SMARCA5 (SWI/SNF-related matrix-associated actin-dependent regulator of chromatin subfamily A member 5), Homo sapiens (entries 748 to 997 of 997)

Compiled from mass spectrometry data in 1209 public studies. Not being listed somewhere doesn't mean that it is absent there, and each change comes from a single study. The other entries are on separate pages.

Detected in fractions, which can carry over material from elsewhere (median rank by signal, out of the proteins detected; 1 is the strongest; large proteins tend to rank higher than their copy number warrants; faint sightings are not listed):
NCI-H358 cells in decellularized lung scaffold, extracellular matrix extract (Homo sapiens with Rattus norvegicus)	no. 340 of 3000 (1 study)
NCI-H358 tumoroids, extracellular matrix extract	no. 330 of 2500 (1 study)
AMO-1 cells, cell surface	no. 340 of 2600 (3 studies, 150 to 440)
HEK293T cells, REEP5-positive ER membrane vesicles	no. 400 of 3700 (1 study)
HCT116 cells, nucleoli	no. 220 of 970 (1 study)
keratinocytes, integrin adhesion complexes	no. 270 of 1500 (1 study)
SH-SY5Y cells, cell surface	no. 340 of 2300 (1 study)
BLaER1 cells, chromatin	no. 510 of 4800 (1 study)
fetal cortex cerebroids, soluble ECM fraction	no. 400 of 2800 (1 study)
U2OS cells, microtubule-enriched residue	no. 400 of 2800 (1 study)
breast cancer bone metastatic cells, Dact1 condensates	no. 250 of 1100 (1 study)
HCT116 cells, membranes	no. 370 of 2400 (1 study)
K562 cells, NP-40-soluble fraction	no. 560 of 5400 (1 study)
HEK293T cells, lysosomes	no. 400 of 2700 (1 study)
MIA PaCa-2 cells, membranes	no. 370 of 2300 (1 study)
HEK293T cells, FUS droplets	no. 380 of 2400 (1 study)
kidney organoids, cellular fraction	no. 510 of 4100 (1 study)
iPSC-derived cardiac fibroblast matrix, decellularized extracellular matrix	no. 620 of 5700 (1 study)
foreskin fibroblasts, nucleus	no. 570 of 4500 (1 study)
HEK293 cells, nucleoplasm	no. 530 of 3700 (2 studies, 420 to 650)
K562 cells, lysosomes	no. 540 of 3700 (1 study)
HEK293 cells, nucleus	no. 310 of 1200 (1 study)
U2OS cells, nucleus	no. 450 of 2300 (2 studies, 410 to 500)
RPE1 cells, DNA-protein cross-links	no. 460 of 2200 (1 study)
LAPC-4 cells, extracellular vesicles	no. 760 of 5600 (1 study)
HEK293T cells, extracellular vesicles	no. 650 of 3400 (2 studies, 640 to 650)
NCCIT cells, membranes	no. 660 of 3400 (1 study)
PC-3 cells, extracellular vesicles	no. 680 of 3600 (1 study)
PC-3 cells, membranes	no. 780 of 4600 (1 study)
primary NK cells, extracellular vesicles	no. 490 of 1700 (1 study)
HEK293 cells, mitochondria	no. 890 of 5700 (2 studies, 650 to 1100)
fetal cortex cerebroids, cellular CHAPS-soluble fraction	no. 620 of 2700 (1 study)
K562 cells, lysosomal insoluble fraction	no. 740 of 3600 (1 study)
pancreatic cancer cell lines, nucleus	no. 660 of 2800 (1 study)
HEK293 cells, exported nanoparticle-condensate complexes	no. 630 of 2500 (1 study)
MM.1S cells, cell surface	no. 680 of 2900 (1 study)
MCF-7 cells, extracellular vesicles	no. 620 of 2400 (2 studies, 520 to 720)
MDA-MB-231 cells, nucleus	no. 890 of 4600 (1 study)
HEK293F cells, sucrose cushion pellet	no. 610 of 2000 (1 study)
HBEC34-KT cells, culture medium	no. 980 of 5000 (1 study)
KG-1a cells, SMA-resistant membranes	no. 710 of 2700 (1 study)
engineered vascular tissue, soluble extract	no. 1300 of 8100 (1 study)
Jurkat cells, extracellular vesicles	no. 910 of 4100 (2 studies, 870 to 960)
IMR-90 cells, insoluble fraction	no. 1300 of 7300 (1 study)
KM12L4a cells, culture medium	no. 810 of 2700 (1 study)
16HBE14o- cells, microvesicles	no. 1000 of 3800 (1 study)
colorectal cancer cell lines, culture medium	no. 1100 of 4100 (1 study)
pancreatic cancer cell lines, culture medium	no. 1200 of 4100 (1 study)
lung cancer cell lines, culture medium	no. 1200 of 4100 (1 study)
rhabdomyosarcoma cells, membranes	no. 1300 of 4500 (1 study)
cerebral cortex, microvessels	no. 1500 of 6100 (1 study)
fibroblasts, organelles	no. 1700 of 6700 (1 study)
NGP cells, plasma membrane	no. 1600 of 5500 (1 study)
fibroblasts, organelles (Homo sapiens with Murine respirovirus)	no. 1800 of 6700 (1 study)

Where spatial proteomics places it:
nucleus	NCI-H1568 cells, NCI-H1975 cells, NCI-H727 cells, U2OS cells, liver, HEK293 cells, SGBS adipocytes, SGBS preadipocytes, iNeurons, HCT116 cells
chromatin	U2OS cells, THP-1 cells, CFBE41o- cells, A549 cells

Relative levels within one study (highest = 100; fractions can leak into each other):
Kupffer cells 100, liver sinusoidal endothelial cells 43, hepatic stellate cells 20, hepatocytes 6
induced pluripotent stem cells 100, embryoid bodies 96, foreskin fibroblasts 40
embryonic stem cells 100, embryoid bodies 85, foreskin fibroblasts 49
embryonic stem cells 100, embryoid bodies 68, foreskin fibroblasts 49
KOPN-8 cells cell surface 100, SEM cells cell surface 91, BV-173 cells cell surface 90, RS4;11 cells cell surface 85, down to TOM-1 cells cell surface 46
RS4;11 cells 100, THP-1 cells 80, OCI-AML3 cells 78, PL-21 cells 77, down to UT-7 cells 48
embryonic stem cells 100, 2102Ep cells 61, foreskin fibroblasts 3
SK-BR-3 cells membranes 100, PNT2 cells membranes 74, Caco-2 cells membranes 19
induced pluripotent stem cells 100, HUVEC 16, iPSC-derived endothelial cells 13
HCT116 cells 100, HEK293T cells 95, U2OS cells 69, RPE1 cells 54
SW1990 cells 100, Panc 10.05 cells 75, HPAC cells 57, MIA PaCa-2 cells 55, down to PANC-1 cells 40
NIH:OVCAR-3 cells 100, IGROV1 cells 65, A2780 cells 55, KURAMOCHI cells 49, down to SK-OV-3 cells 27
fractions of neural stem cells: nucleus 100, whole 9, cytosol 7
fractions of MDA-MB-231 cells: small extracellular vesicles 100, blebbisomes 36, large extracellular vesicles 27, motile vesicles 24

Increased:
ARDS vs healthy control [sorted CD14++CD16- classical blood monocytes of adults]: 2.1x (n=4)
colon tumour vs non-tumour mucosa [extracellular vesicles isolated from the interstitium of human colon tissue]: 2.1x (n=10)
primary colorectal cancer tumour vs normal colon tissue [formalin-fixed paraffin-embedded tissue from colorectal cancer patients]: 1.6x (n=16)
neoplastic parenchyma vs histologically healthy acinar parenchyma [microdissected parenchymal regions of pancreas from pancreatic ductal adenocarcinoma patients]: 2.3x (n=9)
YME1L siRNA vs control siRNA, in wild type [mitochondria isolated from human HEK293 cells]: 1.7x (n=3)
MLN4924 vs DMSO in complete medium [human HEK293T cells]: 1.5x (n=4)
HNF4A DNA-binding domain deletion vs wild type, at day 9 [hepatic progenitor cells (day 9 of differentiation) derived from human embryonic stem cells]: 2x (n=4)
HCMV infection (48 h) vs mock, in wild-type cells [human HFF-1 foreskin fibroblasts]: 1.6x (n=4)
HCMV infection (72 h) vs mock, in wild-type cells [human HFF-1 foreskin fibroblasts]: 1.8x (n=4)
HCMV infection (48 h) vs mock, in ZAP knockout cells [human HFF-1 foreskin fibroblasts]: 1.6x (n=4)
HCMV infection (72 h) vs mock, in ZAP knockout cells [human HFF-1 foreskin fibroblasts]: 1.6x (n=4)
iPSC 201B7 vs parental dermal fibroblasts [human induced pluripotent stem cells 201B7 vs human dermal fibroblasts HDF1388 in culture]: 6x (n=3)
day 3 vs day 0 of doxycycline-induced NGN3 differentiation [human NGN3-inducible iPSC-derived neurons (NGN3m line) differentiated in culture]: 1.5x (n=3)
day 5 vs day 0 of doxycycline-induced NGN3 differentiation [human NGN3-inducible iPSC-derived neurons (NGN3m line) differentiated in culture]: 1.9x (n=3)
activation for 6 h vs unstimulated [human Jurkat T cells]: 1.5x (n=3)
hepatocellular carcinoma tumor vs adjacent non-tumor tissue [liver tissue from patients with hepatocellular carcinoma]: 2.7x (n=124)
lymphocyte-rich hepatocellular carcinoma vs adjacent normal tissue [formalin-fixed paraffin-embedded liver tissue from patients with hepatocellular carcinoma]: 2x (n=13)
hepatocellular carcinoma tumor vs adjacent non-tumorous liver [immune cell-depleted cell pellets (tumor, hepatocyte and stromal cells) from liver tissue of patients with hepatocellular carcinoma]: 1.7x (n=29)
large cell neuroendocrine carcinoma vs adenocarcinoma [early-stage non-small cell lung cancer tumours]: 1.5x (n=10)
wild-type COX4I1 cDNA vs empty vector [mitochondria isolated from COX4I1-knockout human MOLM-13 leukemia cells]: 1.5x (n=3)
M1 polarization (LPS + IFN-gamma) vs M2 polarization (IL-4 + IL-13) [in vitro polarized macrophages derived from blood monocytes of healthy donors]: 1.6x (n=3)
acinar cell carcinoma vs normal [formalin-fixed paraffin-embedded pancreas tissue from people]: 4x (n=9)
pancreatoblastoma vs normal [formalin-fixed paraffin-embedded pancreas tissue from people]: 6.4x (n=9)
pancreatic ductal adenocarcinoma vs normal [formalin-fixed paraffin-embedded pancreas tissue from people]: 3.6x (n=9)
oxaliplatin vs untreated, both with OGT knockdown [human SW620 colorectal cancer cells]: 1.8x (n=3)
chronic vs acute stimulation at day 6 [in vitro stimulated primary human T cells]: 1.8x (n=3)
chronic vs acute stimulation at day 8 [in vitro stimulated primary human T cells]: 2.3x (n=3)
MVA infection (12 h) vs mock-infected (12 h) [PMA-differentiated human THP-1 macrophages]: 1.3x (n=2)
DON vs untreated [human U1 promonocytic cells latently infected with HIV-1]: 1.3x (n=3)
DON plus prostratin vs untreated [human U1 promonocytic cells latently infected with HIV-1]: 1.3x (n=3)
TNF plus Smac mimetic (7 h) vs untreated [culture supernatant of human U937 cells]: 3x (n=4)
TNF plus Smac mimetic plus IDN-6556 (7 h) vs untreated [culture supernatant of human U937 cells]: 2.5x (n=4)
DON vs untreated [human U937 promonocytic cells]: 1.3x (n=3)
DON plus prostratin vs untreated [human U937 promonocytic cells]: 1.4x (n=3)
1 mM glyoxal (48 h) vs untreated [primary human umbilical vein endothelial cells (HUVEC)]: 4.4x (n=4)

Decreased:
6 Gy irradiation (48 h) vs untreated, in PBRM1 knockout cells [human 1BR3-hTERT immortalized fibroblasts]: 1.5x (n=2)
22Rv1 prostate cancer cells vs benign RWPE-1 cells, both in MEM [human 22Rv1 prostate cancer cells vs human RWPE-1 benign prostate epithelial cells]: 1.8x (n=3)
6-thioguanine vs untreated, in parental cells [human A375 melanoma cells]: 2.9x (n=3, technical repeats)
vemurafenib (24 h) vs untreated [human A375 melanoma cells]: 1.5x (n=3)
bleomycin (60 ug/mL, 72 h) vs DMSO control [human A549 lung adenocarcinoma cells]: 1.6x (n=5)
TWS119 (7 µmol/L) vs DMSO [chronically stimulated human primary CD8+ T cells expanded in culture]: 1.9x (n=3)
day 70 vs day 0 of differentiation [human cerebral organoids derived from stem cells]: 1.4x (n=4)
day 120 vs day 0 of differentiation [human cerebral organoids derived from stem cells]: 1.6x (n=4)
cortical organoids (IDMA medium) vs undifferentiated iPSCs [10-week cortical organoids differentiated from human induced pluripotent stem cells vs human induced pluripotent stem cells (UCLiOO017-A-1 line)]: 3.1x (n=3)
cortical organoids (BrainPhys medium) vs undifferentiated iPSCs [10-week cortical organoids differentiated from human induced pluripotent stem cells vs human induced pluripotent stem cells (UCLiOO017-A-1 line)]: 4.1x (n=3)
90 days of differentiation vs undifferentiated stem cells [human neocortex-derived neuroepithelial stem cell cultures]: 1.7x (n=3)
120 days of differentiation vs undifferentiated stem cells [human neocortex-derived neuroepithelial stem cell cultures]: 1.8x (n=2)
embryoid body differentiation vs undifferentiated stem cells [embryoid bodies differentiated from human HS980 embryonic stem cells vs human HS980 embryonic stem cells]: 1.5x (n=3)
doxycycline-induced EWSR1-FLI1 knockdown vs untreated [human EW-1 Ewing sarcoma cells with doxycycline-inducible EWSR1-FLI1 shRNA]: 1.6x (n=3)
doxycycline-induced EWSR1-FLI1 knockdown vs untreated [human EW-7 Ewing sarcoma cells with doxycycline-inducible EWSR1-FLI1 shRNA]: 1.6x (n=3)
gefitinib-resistant HCC827/GR vs parental HCC827 [human HCC827 lung adenocarcinoma cells]: 1.7x (n=3)
Httex1 72Q vs Httex1 16Q [urea-soluble insoluble fraction of human HEK293 cells transfected with huntingtin exon 1 constructs]: 1.9x (n=3)
cysteine-free medium vs complete medium (24 h) [human HEK293T cells]: 1.6x (n=4)
LYSET knockout vs wild type [lysosomes purified from human HEK293T cells]: 2.2x (n=3)
day 12 of hepatogenic differentiation vs day 0 undifferentiated [human induced pluripotent stem cells undergoing hepatogenic differentiation]: 4.1x (n=4)
day 12 of HC3X differentiation vs day 0 undifferentiated [human induced pluripotent stem cells undergoing hepatogenic differentiation]: 5.8x (n=4)
day 20 of HC3X differentiation vs day 0 undifferentiated [human induced pluripotent stem cells undergoing hepatogenic differentiation]: 11x (n=4)
PHD2 and GSTP1 double knockout vs control [human HT29 colorectal cancer cells]: 1.6x (n=3)
ionizing radiation-induced senescence vs proliferating cells [human hTERT RPE-1 retinal pigment epithelial cells]: 3x (n=4)
Zika virus infection vs mock, in empty-vector control cells [human Huh7.5 hepatoma cells transduced with lentivirus]: 1.9x (n=4)
day 7 vs day 0 of differentiation [human imBMEP-A immortalized bone marrow erythroid progenitor cells]: 2.7x (n=8)
replicative senescent vs proliferative [NP-40-insoluble fraction of human IMR90 lung fibroblasts]: 1.6x (n=4)
replicative senescent vs proliferative, both ATP-supplemented [NP-40-insoluble fraction of human IMR90 lung fibroblasts]: 1.6x (n=4)
Inflachromene (5 days) vs untreated [proliferative early-passage human IMR90 lung fibroblasts]: 1.8x (n=3)
serum starvation (0.01% FBS, 1 day) vs complete medium [proliferative early-passage human IMR90 lung fibroblasts]: 1.6x (n=3)
induced hepatocytes vs iPSCs, both control [induced hepatocytes differentiated from human iPSCs in culture vs human induced pluripotent stem cells]: 2.6x (n=5)
Ngn2-induced neurons (18 days) vs hiPSCs [human hiPSC-derived Ngn2-induced neurons vs human hiPSCs]: 1.7x (n=2)
day 2 vs day 0 of neuronal differentiation [H9 human embryonic stem cells differentiating into induced neurons by NGN2 induction]: 1.6x (n=2)
day 4 vs day 0 of neuronal differentiation [H9 human embryonic stem cells differentiating into induced neurons by NGN2 induction]: 1.9x (n=2)
day 6 vs day 0 of neuronal differentiation [H9 human embryonic stem cells differentiating into induced neurons by NGN2 induction]: 1.8x (n=2)
day 8 vs day 0 of neuronal differentiation [H9 human embryonic stem cells differentiating into induced neurons by NGN2 induction]: 1.7x (n=2); this study has 2 more such comparisons
9 days of differentiation vs undifferentiated iPSCs [human iPSC-derived NGN2-induced glial-free excitatory neurons (igNeurons) differentiated from iPSCs]: 2.4x (n=3)
day 40 neurons vs undifferentiated iPSCs [human iPSC-derived NGN2-induced glial-free excitatory neurons (igNeurons) differentiated from iPSCs]: 8.1x (n=3)
day 60 vs day 5 of maturation, wild type [human iPSC-derived cardiomyocytes]: 4.1x (n=3)
day 60 vs day 5 of maturation, cTnC D65A mutant [human iPSC-derived cardiomyocytes]: 1.9x (n=3)
iPSC-derived endothelial cells (day 21) vs undifferentiated iPSCs [human iPSC-derived endothelial cells vs human induced pluripotent stem cells]: 7.1x (n=3)
day 17 of differentiation vs day 0 [human induced pluripotent stem cells differentiated into keratinocytes in culture]: 2.3x (n=5)
day 14 of neuronal differentiation vs undifferentiated iPSCs [human KOLF2.1J iPSCs differentiated into neurons in culture]: 1.8x (n=5)
day 21 of neuronal differentiation vs undifferentiated iPSCs [human KOLF2.1J iPSCs differentiated into neurons in culture]: 2.3x (n=5)
day 28 of neuronal differentiation vs undifferentiated iPSCs [human KOLF2.1J iPSCs differentiated into neurons in culture]: 3.1x (n=5)
day 13 of differentiation vs day 0 iPSCs [human Ff-I01 iPSCs differentiated into hepatocyte-like cells in 2D culture]: 1.7x (n=3)
day 17 of differentiation vs day 0 iPSCs [human Ff-I01 iPSCs differentiated into hepatocyte-like cells in 2D culture]: 2.8x (n=2)
day 21 of differentiation vs day 0 iPSCs [human Ff-I01 iPSCs differentiated into hepatocyte-like cells in 2D culture]: 2.4x (n=3)
apical-out suspension culture vs Matrigel culture, both in differentiation medium for 6 days [human jejunal enteroids derived from adult stem cells]: 1.8x (n=4)
heat shock (0 h recovery) vs mock shock [NP-40-soluble proteins of human K562 cells]: 1.8x (n=3)
heat shock (1 h recovery) vs mock shock [NP-40-soluble proteins of human K562 cells]: 1.6x (n=3)
heat shock (2 h recovery) vs mock shock [NP-40-soluble proteins of human K562 cells]: 1.7x (n=3)
heat shock (3 h recovery) vs mock shock [NP-40-soluble proteins of human K562 cells]: 1.6x (n=3)
MYLIP knockdown vs non-targeting control [lysosomes isolated by Lyso-IP from human K562 CRISPRi cells (total lysosomal extract)]: 1.5x (n=3)
ATP6V1E1 knockdown vs non-targeting control [lysosomes isolated by Lyso-IP from human K562 CRISPRi cells (total lysosomal extract)]: 2.5x (n=3)
differentiation day 3 (72 h) vs proliferating myoblasts (day -1) [immortalized human KM155C25 skeletal muscle satellite cells]: 1.4x (n=3)
differentiation day 4 (96 h) vs proliferating myoblasts (day -1) [immortalized human KM155C25 skeletal muscle satellite cells]: 1.5x (n=3)
LNCaP prostate cancer cells vs benign RWPE-1 cells, both in MEM [human LNCaP prostate cancer cells vs human RWPE-1 benign prostate epithelial cells]: 3.2x (n=3)
M2 macrophages vs monocytes [monocyte-derived myeloid cells from healthy human blood donors vs monocytes from healthy human blood donors]: 1.8x (n=3)
palbociclib (7 days) vs DMSO, in serum-containing medium [human MDA-MB-231 breast cancer cells]: 2.7x (n=2)
palbociclib (7 days) vs DMSO, serum-free medium for the last 24 h [human MDA-MB-231 breast cancer cells]: 2.4x (n=3)
radioresistant vs parental (radiosensitive) [human MDA-MB-231 triple-negative breast cancer cells]: 2x (n=3)
M2a (M-CSF, then IL-4 and IL-13) vs M1 (GM-CSF, then LPS and IFN-γ) [primary human monocyte-derived macrophages differentiated in vitro from blood CD14+ monocytes]: 2.3x (n=4)
day 10 vs day 1 of differentiation, without IGF1 [primary human myotubes differentiated in culture from skeletal muscle myoblasts in serum-free medium]: 1.6x (n=4)
day 10 vs day 1 of differentiation, with IGF1 [primary human myotubes differentiated in culture from skeletal muscle myoblasts in serum-free medium]: 2.8x (n=4)
day 59 duct-like organoids vs day 13 pancreatic progenitors [pancreatic cells differentiated in vitro from human embryonic stem cell line HUES8]: 1.4x (n=3)
PC3 prostate cancer cells vs benign RWPE-1 cells, both in MEM [human PC3 prostate cancer cells vs human RWPE-1 benign prostate epithelial cells]: 2.2x (n=3)
day 8 vs day 0 of neuronal induction, 2D culture [human ReNcell neural stem cells differentiated into neurons]: 1.7x (n=2)
day 18 vs day 0 of neuronal induction, 2D culture [human ReNcell neural stem cells differentiated into neurons]: 2x (n=2)
day 3 vs day 0 of neuronal induction, 3D culture [human ReNcell neural stem cells differentiated into neurons]: 1.3x (n=2)
palbociclib 6 days vs 2 days [human RPE1 cells arrested in G1 with palbociclib]: 1.3x (n=3)
palbociclib alone (enlarged) vs palbociclib plus Torin1 for 6 days [human RPE1 cells arrested in G1 with palbociclib]: 1.4x (n=3)
differentiation for 10 days vs undifferentiated, wild type [human SH-SY5Y neuroblastoma cells]: 1.7x (n=3)
PMA-differentiated M0 macrophages vs undifferentiated THP-1 monocytes [PMA-differentiated human THP-1 macrophages vs human THP-1 cells]: 1.6x (n=3)
aging vs control [human WI-38 fibroblast cells]: 2.2x

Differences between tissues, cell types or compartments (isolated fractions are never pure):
embryonal carcinoma cells vs foreskin fibroblasts [Homo sapiens]: 21x higher (n=3)
late vs early endosomes, infected without amphotericin B [Homo sapiens A549 cells]: 2x higher (n=3)
cancer-associated fibroblasts vs cancer cell lines [Homo sapiens]: 1.8x lower (n=3)
nucleus vs cytosol, resting cells [Homo sapiens CD4+ T cells]: 9.1x higher (n=3)
isolated cerebral vessels vs bulk cortical tissue [cortical brain tissue of healthy adult humans]: 3.4x higher (n=4)
nucleus vs cytoplasm in mock-infected cells [Homo sapiens cultured cells]: 110x higher (n=4)
embryonic stem cells vs foreskin fibroblasts [Homo sapiens]: 39x higher (n=3)
fibroblasts vs embryonic stem cells [Homo sapiens]: 1.8x lower (n=3)
fibroblasts vs iPSCs [Homo sapiens]: 2.4x lower (n=3)
foreskin fibroblasts vs H9 embryonic stem cells [Homo sapiens]: 2x lower (n=3)
foreskin fibroblasts vs HS980 embryonic stem cells [Homo sapiens]: 2x lower (n=3)
nuclear vs cytoplasmic fraction, mock-infected [Homo sapiens foreskin fibroblasts]: 31x higher (n=3)
nuclear fraction vs cytoplasmic fraction [Homo sapiens HEK293F cells]: 19x higher (n=4)
hepatic stellate cells vs hepatocytes [Homo sapiens]: 3.3x higher (n=3)
HT-29 cells vs iPSCs [Homo sapiens]: 1.5x lower (n=3)
HUVECs vs iPSCs [Homo sapiens]: 6x lower (n=3)
neurites vs somata, wild-type ZNF804A [Homo sapiens iPSC-derived cortical neurons]: 2.9x lower (n=5)
KURAMOCHI vs NIHOVCAR3 cells [Homo sapiens]: 2.1x lower (n=6)
CD44-negative GLAST-negative oligodendrocyte-like cells vs CD44-positive GLAST-positive astrocyte-like cells [sorted cells of the IDH1-mutant astrocytoma-derived line LGG275 after growth factor withdrawal]: 1.9x higher (n=3)
liver sinusoidal endothelial cells vs hepatocytes [Homo sapiens]: 6.6x higher (n=3)
low-density vs normal-density neutrophils, both from G-CSF-treated donors [Homo sapiens]: 2.4x higher (n=6)
MoVes vs small EVs [extracellular vesicles from human MDA-MB-231 breast cancer cells]: 3.6x lower (n=3)
nucleus vs whole cell input [human neural stem cells]: 8.9x higher (n=4)
nucleus vs cytosol [human neural stem cells]: 14x higher (n=4)
stroma vs tumor epithelium [Homo sapiens]: 4.3x lower (n=15)
PC3 vs 22RV1 cells, both vehicle controls in full medium [Homo sapiens]: 1.6x higher (n=2)
RS4;11 B-ALL cells vs EBV B lymphoblastoid cells [Homo sapiens cell surface]: 1.7x higher (n=3)
small extracellular vesicles vs cell lysate [human SW480 colorectal cancer cells]: quantified only in SW480 lysate (n=3)
large extracellular vesicles vs cell lysate [human SW480 colorectal cancer cells]: 3.4x lower (n=3)
small membrane-bound remnants vs cell lysate [human SW480 colorectal cancer cells]: 13x lower (n=3)

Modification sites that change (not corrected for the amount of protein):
K418 acetylation (O60264): HDAC3 knockout with catalytically inactive HDAC3 vs wild type [human HAP1 cells]: 1.3x higher (n=3)
K440 acetylation (O60264): HDAC3 knockout with catalytically inactive HDAC3 vs wild type [human HAP1 cells]: 1.7x higher (n=3)
K799 acetylation (O60264): HDAC3 knockout with catalytically inactive HDAC3 vs wild type [human HAP1 cells]: 1.4x higher (n=3)
S116 phosphorylation (O60264): CT45 siRNA vs control siRNA, carboplatin [human 59M ovarian cancer cells]: 2.7x lower (n=4)
S116 phosphorylation (O60264): MRTX1257 (24 h) vs DMSO [human NCI-H358 lung cancer cells]: 1.7x lower (n=4)
S116 phosphorylation (O60264): MRTX1257 (24 h) vs DMSO [human MIA PaCa-2 pancreatic cancer cells]: 2.1x lower (n=4)
S116 phosphorylation (O60264): copanlisib (24 h) vs vehicle control (24 h) [human pancreatic ductal adenocarcinoma cells]: 1.9x lower (n=3)
S116 phosphorylation (O60264): copanlisib plus subasumstat (24 h) vs vehicle control (24 h) [human pancreatic ductal adenocarcinoma cells]: 2x lower (n=3)
S116 phosphorylation (O60264): DYRK1B-SFB overexpression (doxycycline, 36 h) vs DYRK1B control line [human RPE1 epithelial cells]: 2.9x lower (n=2)
S116 phosphorylation (O60264): DYRK1A(WT)-SFB overexpression vs parental [human RPE-1 retinal pigment epithelial cells]: 2.3x lower (n=4)
S116 phosphorylation (O60264): kinase-dead DYRK1A(K188R)-SFB vs wild-type DYRK1A-SFB overexpression [human RPE-1 retinal pigment epithelial cells]: 2x higher (n=4)
S116 phosphorylation (O60264): MRTX1257 (24 h) vs DMSO [human SW837 colorectal cancer cells]: 1.6x lower (n=4)
S116 phosphorylation (O60264): MRTX1257 (72 h) vs DMSO [human SW837 colorectal cancer cells]: 1.5x lower (n=4)
S137 phosphorylation (O60264): 10% serum (10 min) vs untreated [human BT-474 cells]: 2.3x lower (n=4)
S137 phosphorylation (O60264): DYRK1B-SFB overexpression (doxycycline, 36 h) vs DYRK1B control line [human RPE1 epithelial cells]: 2.8x higher (n=2)
S158 phosphorylation (O60264): DYRK1A(WT)-SFB overexpression vs parental [human RPE-1 retinal pigment epithelial cells]: 2.6x lower (n=4)
S158 phosphorylation (O60264): kinase-dead DYRK1A(K188R)-SFB vs wild-type DYRK1A-SFB overexpression [human RPE-1 retinal pigment epithelial cells]: 2.5x higher (n=4)
S171 phosphorylation (O60264): 30 min anti-IgM stimulation vs unstimulated, both with DMSO solvent [human BL-2 Burkitt lymphoma cells]: 1.4x lower (n=2)
S3 phosphorylation (O60264): TNF plus Smac mimetic plus IDN-6556 vs TNF plus Smac mimetic (3 h) [human U937 cells (control clones)]: 6.8x lower (n=7)
S66 phosphorylation (O60264): activation for 15 min vs unstimulated [human Jurkat T cells]: 5x higher (n=3)
S66 phosphorylation (O60264): activation for 6 h vs unstimulated [human Jurkat T cells]: 8.7x higher (n=3)
S66 phosphorylation (O60264): cisplatin for 24 h vs untreated, V5 control cells [human OVCAR5 ovarian cancer cells]: 1.9x lower (n=4)
S66 phosphorylation (O60264): cisplatin for 24 h vs untreated, V5-CT45 cells [human OVCAR5 ovarian cancer cells]: 2.4x lower (n=4)
S66 phosphorylation (O60264): USP7 inhibitor (2 h) vs untreated [human retinal pigment epithelial cells]: 1.4x lower (n=3)
S66 phosphorylation (O60264): USP7 inhibitor (4 h) vs untreated [human retinal pigment epithelial cells]: 1.4x lower (n=2)
S66 phosphorylation (O60264): okadaic acid vs untreated [human retinal pigment epithelial cells]: 1.4x lower (n=3)
S66 phosphorylation (O60264): SCF (30 min) vs untreated [human skin-derived mast cells cultured from skin]: 2.6x higher (n=3)
S66 phosphorylation (O60264): SCF (30 min) vs untreated [human skin-derived mast cells cultured from foreskin tissue]: 2.6x higher (n=3)
S66 phosphorylation (O60264): LB-100 (4 µM, 12 h) vs untreated [human SW-480 colorectal adenocarcinoma cells]: 2.7x lower (n=4)
S66 phosphorylation (O60264): MRTX1257 (72 h) vs DMSO [human SW837 colorectal cancer cells]: 1.6x lower (n=4)
S755 phosphorylation (O60264): 30 min anti-IgM stimulation vs unstimulated, both with DMSO solvent [human BL-2 Burkitt lymphoma cells]: 3.8x lower (n=2)
T113 phosphorylation (O60264): orthochromatic stage vs polychromatophilic stage [FACS-sorted erythroid cells from in vitro differentiation of human CD34+ hematopoietic stem and progenitor cells]: 3.8x lower (n=4)
T113 phosphorylation (O60264): 10% serum (10 min) vs untreated [human HaCaT cells]: 4.7x lower (n=4)
T113 phosphorylation (O60264): activation for 6 h vs unstimulated [human Jurkat T cells]: 1.6x higher (n=3)
T113 phosphorylation (O60264): cisplatin for 24 h vs untreated, V5-CT45 cells [human OVCAR5 ovarian cancer cells]: 1.8x higher (n=4)
T113 phosphorylation (O60264): copanlisib plus subasumstat (24 h) vs vehicle control (24 h) [human pancreatic ductal adenocarcinoma cells]: 1.9x lower (n=3)
T113 and/or S116 phosphorylation (O60264): insulin (10 nM, 15 min) vs unstimulated [human SH-SY5Y neuroblastoma cells, serum-starved for 4 h]: 1.7x lower (n=5)
T115 phosphorylation (O60264): rapamycin vs DMSO, both with anti-IgM [human BL-2 Burkitt lymphoma cells]: 1.9x higher (n=2)
Y742 phosphotyrosine (O60264): pirtobrutinib vs DMSO in wild-type BTK cells [human TMD8 lymphoma cells expressing BTK]: 1.7x lower (n=2)
Y742 phosphotyrosine (O60264): pirtobrutinib vs DMSO in BTK L528W cells [human TMD8 lymphoma cells expressing BTK]: 1.9x lower (n=3)